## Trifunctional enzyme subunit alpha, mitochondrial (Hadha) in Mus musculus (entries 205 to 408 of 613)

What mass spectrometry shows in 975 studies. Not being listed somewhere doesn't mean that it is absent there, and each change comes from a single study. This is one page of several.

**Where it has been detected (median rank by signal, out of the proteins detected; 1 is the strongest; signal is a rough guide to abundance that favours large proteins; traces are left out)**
* forearm bone: no. 460 of 6400 (1 study)
* sciatic nerve: no. 440 of 5500 (6 studies, 110 to 2000)
* ileum: no. 230 of 1600 (3 studies, 150 to 240)
* MII oocytes: no. 360 of 3800 (4 studies, 300 to 550)
* leukemia stem cells: no. 460 of 6100 (2 studies, 400 to 530)
* colon tuft cells: no. 170 of 830 (1 study)
* cortical neurons: no. 430 of 5200 (8 studies, middle half 370 to 780)
* cardiac outflow tract: no. 480 of 6200 (1 study)
* dendritic cells: no. 140 of 560 (1 study)
* 8-cell embryo: no. 260 of 1900 (4 studies, 240 to 460)
* mIMCD-3 cells: no. 430 of 5100 (2 studies, 210 to 650)
* late 1-cell embryo: no. 450 of 5200 (2 studies, 390 to 500)
* late 2-cell embryo: no. 450 of 5200 (2 studies, 410 to 480)
* cecal submucosal edema: no. 280 of 2100 (1 study)
* bone marrow-derived dendritic cells: no. 330 of 2900 (2 studies, 140 to 530)
* LSK hematopoietic stem and progenitor cells: no. 240 of 1500 (1 study)
* GT1-7 cells: no. 380 of 3700 (1 study)
* ileum (Mus musculus with Schistosoma mansoni): no. 210 of 1100 (1 study)
* Purkinje cells: no. 320 of 2600 (1 study)
* small mesenteric artery: no. 210 of 1100 (1 study)
* prostate: no. 360 of 3100 (2 studies, 290 to 420)
* N9 microglia: no. 510 of 6300 (1 study)
* cortical projection neurons: no. 240 of 1400 (1 study)
* middle cerebral artery: no. 210 of 1100 (1 study)
* Neuro-2a cells: no. 470 of 5200 (4 studies, 440 to 510)
* calvarial osteoblasts: no. 450 of 4800 (1 study)
* bone marrow inflammatory monocytes: no. 530 of 6700 (1 study)
* neocortex: no. 460 of 5100 (1 study)
* Th2 cells: no. 550 of 7200 (2 studies, 440 to 650)
* cultured microglia: no. 540 of 7000 (1 study)
* ventral mesencephalon: no. 250 of 1500 (1 study)
* cerebral microvessels: no. 320 of 2300 (1 study)
* somites: no. 570 of 7500 (1 study)
* spinal cord macrophages: no. 610 of 8400 (1 study)
* muscle satellite cells: no. 350 of 2700 (1 study)
* colonic mucus: no. 260 of 1500 (1 study)
* tenocytes: no. 530 of 6200 (1 study)
* inhibitory forebrain neurons: no. 410 of 3800 (1 study)
* paw skin: no. 560 of 6900 (2 studies, 480 to 630)
* corpus callosum: no. 480 of 5100 (2 studies, 350 to 620)
* CLU177 cells: no. 430 of 4100 (1 study)
* cytotoxic T cells: no. 560 of 6600 (5 studies, 280 to 580)
* 2-cell embryo: no. 300 of 1800 (2 studies, 280 to 310)
* 4-cell embryo: no. 290 of 1700 (4 studies, 250 to 490)
* anterior presomitic mesoderm: no. 600 of 7500 (1 study)
* cultured hippocampal neurons: no. 460 of 4400 (1 study)
* 1-cell embryo: no. 310 of 2000 (2 studies, 300 to 330)
* embryo: no. 520 of 5400 (2 studies, 350 to 680)
* skin: no. 360 of 2600 (4 studies, 79 to 440)
* lung neutrophils: no. 450 of 4000 (2 studies, 140 to 770)
* T-cell blasts: no. 460 of 4100 (1 study)
* BV-2 cells: no. 570 of 6000 (5 studies, 58 to 1100)
* cerebral cortex: no. 490 of 4400 (16 studies, middle half 350 to 850)
* brain: no. 490 of 4400 (46 studies, middle half 270 to 670)
* neural stem cells: no. 440 of 3600 (4 studies, 24 to 1400)
* pancreatic epithelial cells: no. 550 of 5400 (1 study)
* calvaria: no. 510 of 4600 (1 study)
* superior mesenteric artery: no. 380 of 2400 (1 study)
* muscle stem cells: no. 580 of 5900 (2 studies, 400 to 770)
* gastruloids: no. 540 of 5000 (1 study)
* cochlea: no. 280 of 1300 (1 study)
* intestinal crypts: no. 470 of 3800 (2 studies, 240 to 710)
* morula: no. 380 of 2400 (4 studies, 270 to 1500)
* MEF cells: no. 560 of 5100 (1 study)
* hippocampus: no. 500 of 4100 (47 studies, middle half 350 to 720)
* metaphase II oocytes: no. 320 of 1600 (1 study)
* posterior presomitic mesoderm: no. 680 of 7400 (1 study)
* feces (microbial community with Mus musculus): no. 180 of 530 (2 studies, 150 to 210)
* PMJ2-R cells: no. 160 of 370 (1 study)
* mast cells: no. 660 of 6600 (1 study)
* Paneth cells (Mus musculus with Salmonella enterica): no. 560 of 4600 (1 study)
* Paneth cells: no. 560 of 4600 (1 study)
* bone marrow: no. 430 of 2600 (5 studies, 190 to 510)
* neural retina: no. 670 of 6200 (2 studies, 630 to 720)
* medial forebrain bundle: no. 330 of 1500 (1 study)
* head: no. 650 of 5800 (1 study)
* E0771 cells: no. 670 of 6000 (1 study)
* immortalized macrophages: no. 510 of 3400 (2 studies, 400 to 620)
* hepatocellular carcinoma tumor: no. 290 of 1100 (1 study)
* NSC-34 cells: no. 700 of 6300 (1 study)
* RAW264.7 cells (Mus musculus with Streptococcus suis): no. 480 of 2800 (1 study)
* hypothalamus: no. 570 of 3900 (9 studies, middle half 410 to 840)
* Pfa1 embryonic fibroblasts: no. 400 of 1900 (1 study)
* cerebellum: no. 550 of 3600 (11 studies, middle half 370 to 610)
* cortex: no. 530 of 3400 (4 studies, 400 to 810)
* immortalized bone marrow-derived macrophages: no. 610 of 4400 (5 studies, 600 to 730)
* small cell lung cancer cells: no. 700 of 5700 (1 study)
* monocytic MDSCs: no. 400 of 1900 (1 study)
* embryonic fibroblasts: no. 640 of 4800 (26 studies, middle half 300 to 860)
* olfactory bulb: no. 560 of 3600 (3 studies, 160 to 1100)
* embryonic stem cells: no. 650 of 4900 (26 studies, middle half 480 to 1100)
* 3T3-L1 adipocytes: no. 510 of 3000 (1 study)
* MPC3 cells: no. 480 of 2500 (1 study)
* activated CD4+ T cells: no. 650 of 4600 (2 studies, 560 to 740)
* tail tendon: no. 460 of 2300 (1 study)
* lens: no. 530 of 3100 (2 studies, 480 to 590)
* striatum: no. 660 of 4700 (11 studies, middle half 510 to 1100)
* Hoxb8 progenitor cells: no. 670 of 4800 (1 study)
* nucleus pulposus: no. 630 of 4300 (1 study)
* hepatoma cells: no. 900 of 8600 (1 study)
* AML12 cells: no. 620 of 4100 (3 studies, 290 to 870)
* kidney abscess (Mus musculus with Staphylococcus aureus): no. 450 of 2100 (1 study)
* reticulocytes: no. 440 of 2000 (1 study)
* spleen T cells: no. 580 of 3300 (1 study)
* femur: no. 620 of 3700 (2 studies, 490 to 740)
* brainstem: no. 580 of 3300 (1 study)
* oocytes: no. 450 of 2000 (9 studies, middle half 380 to 500)
* medial prefrontal cortex: no. 500 of 2400 (1 study)
* γδT17 cells: no. 810 of 6100 (1 study)
* RAW264.7 cells: no. 640 of 3800 (6 studies, 290 to 920)
* pre-B cells: no. 580 of 3000 (2 studies, 570 to 580)
* bone marrow neutrophils: no. 640 of 3700 (4 studies, 260 to 1200)
* Pfa1 cells: no. 670 of 4100 (1 study)
* abscess interface (Mus musculus with Staphylococcus aureus): no. 490 of 2200 (1 study)
* lung adenocarcinoma cells: no. 790 of 5500 (1 study)
* CT26 cells: no. 490 of 2100 (1 study)
* neuroblastoma tumor: no. 1000 of 8200 (2 studies, 470 to 1500)
* cornea: no. 370 of 1100 (1 study)
* oocytes and preimplantation embryos: no. 570 of 2600 (1 study)
* embryonic cerebral cortex: no. 890 of 6200 (2 studies, 740 to 1000)
* intestinal dendritic cells: no. 270 of 580 (1 study)
* synovial fluid cells: no. 640 of 3100 (1 study)
* caudate putamen: no. 440 of 1500 (1 study)
* Hoxb8-derived neutrophils: no. 730 of 3900 (1 study)
* nucleus accumbens: no. 480 of 1700 (4 studies, 400 to 740)
* J774A.1 cells: no. 900 of 5900 (1 study)
* pluripotent stem cells: no. 980 of 7000 (1 study)
* induced regulatory T cells: no. 740 of 3800 (1 study)
* mammary xenograft tumor (Homo sapiens with Mus musculus): no. 1100 of 8100 (1 study)
* motor cortex: no. 570 of 2100 (1 study)
* bone marrow-derived macrophages (Mus musculus with Mycobacterium avium): no. 580 of 2100 (1 study)
* primary neurons: no. 890 of 5000 (2 studies, 170 to 1600)
* frontal cortex: no. 820 of 4200 (3 studies, 700 to 1300)
* BMA3.1A7 cells: no. 940 of 5500 (1 study)
* midbrain: no. 900 of 5100 (1 study)
* hippocampal CA pyramidal cell layer: no. 800 of 3800 (1 study)
* retina: no. 720 of 3100 (15 studies, middle half 450 to 1100)
* dentate gyrus granule cell layer: no. 840 of 3700 (1 study)
* pancreatic cancer organoids: no. 980 of 5100 (1 study)
* forebrain excitatory neurons: no. 940 of 4700 (1 study)
* blood plasma: no. 390 of 660 (2 studies, 290 to 490)
* CGR8 cells: no. 1200 of 6000 (1 study)
* lung tumor-derived cells: no. 660 of 1800 (1 study)
* blood myeloid cells: no. 1300 of 6000 (1 study)
* pancreatic cancer cells: no. 1400 of 7100 (1 study)
* Hepa 1-6 cells: no. 1500 of 7800 (1 study)
* retinal progenitor cells: no. 1200 of 4700 (1 study)
* RIL-175 cells: no. 760 of 1900 (1 study)
* cecal contents (microbial community with Mus musculus): no. 770 of 1800 (1 study)
* neural progenitor cells: no. 1200 of 4000 (2 studies, 420 to 1900)
* activated T cells: no. 870 of 2300 (1 study)
* feces: no. 600 of 990 (1 study)
* C2C12 myoblasts: no. 980 of 1700 (1 study)
* hippocampal graft (Homo sapiens with Mus musculus): no. 2100 of 7600 (1 study)
* saliva: no. 1300 of 2700 (1 study)
* renal proximal tubule cells: no. 1200 of 2000 (1 study)
* pancreatic ductal adenocarcinoma xenograft (Homo sapiens with Mus musculus): no. 1400 of 2800 (1 study)
* urine: no. 1200 of 2000 (1 study)

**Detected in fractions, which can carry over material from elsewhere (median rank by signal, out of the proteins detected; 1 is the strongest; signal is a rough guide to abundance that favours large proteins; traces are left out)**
* brown adipose tissue, mitochondria: no. 2 of 1100 (7 studies, 1 to 3)
* heart left ventricle, soluble fraction: no. 5 of 3800 (1 study)
* heart, membranes: no. 10 of 3800 (2 studies, 7 to 12)
* heart, mitochondria: no. 6 of 890 (16 studies, middle half 5 to 12)
* brown adipocytes, mitochondria: no. 14 of 3200 (1 study)
* heart, decellularized extracellular matrix: no. 13 of 2600 (1 study)
* kidney, extracted fraction: no. 14 of 2300 (1 study)
* kidney tubular epithelial cells, mitochondria: no. 18 of 1400 (1 study)
* liver, mitochondria: no. 21 of 1600 (9 studies, middle half 21 to 28)
* intestinal organoids, mitochondria: no. 31 of 2700 (1 study)
* skeletal muscle, mitochondria: no. 13 of 340 (3 studies, 9 to 24)
* liver, cytoplasm: no. 61 of 6600 (1 study)
* gastrocnemius muscle, soluble fraction: no. 50 of 4300 (1 study)
* heart, integral membranes: no. 34 of 1100 (1 study)
* liver, membranes: no. 68 of 3500 (1 study)
* kidney, mitochondria: no. 41 of 1100 (2 studies, 34 to 48)
* urinary bladder, integral membranes: no. 56 of 1800 (1 study)
* primary hepatocytes, insoluble fraction: no. 66 of 2200 (1 study)
* hippocampus, autophagic vesicles: no. 64 of 1800 (1 study)
* skeletal muscle, integral membranes: no. 50 of 1100 (1 study)
* spleen, integral membranes: no. 80 of 2200 (1 study)
* skeletal muscle, myofibrillar fraction: no. 56 of 1100 (1 study)
* splenic dendritic cells, intracellular compartment: no. 67 of 1500 (1 study)
* mesothelial cells, membranes: no. 140 of 6000 (1 study)
* pancreas, soluble fraction: no. 120 of 4000 (1 study)
* embryonic fibroblasts, membranes: no. 120 of 3700 (1 study)
* lung, integral membranes: no. 97 of 2200 (1 study)
* brain microvessels, microvascular fragments: no. 200 of 9100 (1 study)
* liver, extracellular matrix: no. 110 of 2800 (1 study)
* hippocampus, FACS-sorted mossy fiber synaptosomes: no. 120 of 2400 (1 study)
* brain, synaptic vesicles: no. 140 of 3100 (1 study)
* small intestinal epithelial cells, membranes: no. 210 of 6400 (1 study)
* skeletal muscle, insoluble fraction: no. 110 of 1800 (1 study)
* brain, mitochondria: no. 130 of 2400 (3 studies, 120 to 170)
* bone marrow, membranes: no. 250 of 8500 (1 study)
* liver, nuclear extract: no. 220 of 6500 (1 study)
* lung, soluble fraction: no. 120 of 1900 (1 study)
* neocortex, 80S ribosomes: no. 130 of 2200 (1 study)
* GT1-7 cells, mitochondria: no. 170 of 3400 (1 study)
* inferior colliculus, synaptosome-enriched P2 fraction: no. 210 of 4700 (1 study)
* cerebral cortex, synaptoneurosomes: no. 240 of 5500 (2 studies, 220 to 250)
* brain, membranes: no. 200 of 3900 (3 studies, 55 to 240)
* skeletal muscle, cytosol: no. 130 of 1500 (1 study)
* GT1-7 cells, light organelle pellet: no. 200 of 3500 (1 study)
* primary myoblasts, cytoplasm: no. 220 of 3800 (1 study)
* triceps brachii muscle, myofibrillar fraction: no. 78 of 460 (1 study)